Canis lupus NDUFA13, NADH:ubiquinone oxidoreductase subunit A13 [F1P909]

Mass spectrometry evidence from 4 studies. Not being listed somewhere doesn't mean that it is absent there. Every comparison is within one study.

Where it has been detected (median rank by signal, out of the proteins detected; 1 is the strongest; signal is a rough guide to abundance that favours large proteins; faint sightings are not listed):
* endothelial colony-forming cells — rank 1600 of 7200 (1 study)
* SI-6 cells (Canis lupus familiaris with Influenza A virus) — rank 920 of 1300 (1 study)

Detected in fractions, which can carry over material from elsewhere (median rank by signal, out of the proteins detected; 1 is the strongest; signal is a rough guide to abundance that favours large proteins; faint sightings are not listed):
* distal colon, mucus — rank 740 of 3600 (1 study)
* cecum, mucus — rank 710 of 2700 (1 study)
* proximal colon, mucus — rank 840 of 3200 (1 study)
* duodenum, mucus — rank 950 of 3300 (1 study)
* jejunum, mucus — rank 980 of 3500 (1 study)

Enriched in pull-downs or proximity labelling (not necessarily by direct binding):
* claudin 15 pull-down vs GFP alone, in anti-GFP pull-downs from MDCK-C7 cells expressing tagged human claudins or GFP: 2.9-fold (n=4)
* claudin 18.1 pull-down vs GFP alone, in anti-GFP pull-downs from MDCK-C7 cells expressing tagged human claudins or GFP: 3.4-fold (n=4)